**DNA-directed RNA polymerase III subunit rpc8 (rpc25) in Schizosaccharomyces pombe**

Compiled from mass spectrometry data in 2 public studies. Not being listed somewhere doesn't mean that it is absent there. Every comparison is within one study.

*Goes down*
- phosphate-free medium for 8 h vs before starvation, in Schizosaccharomyces pombe whole-cell lysates: 1.3x
- phosphate-free medium for 12 h vs before starvation, in Schizosaccharomyces pombe whole-cell lysates: 1.3x

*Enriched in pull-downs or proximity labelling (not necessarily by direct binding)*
- GFP-CENP-A (Cnp1) pull-down vs untagged control, in anti-GFP pull-downs of MNase-solubilized chromatin from fission yeast cells: 19x (n=4)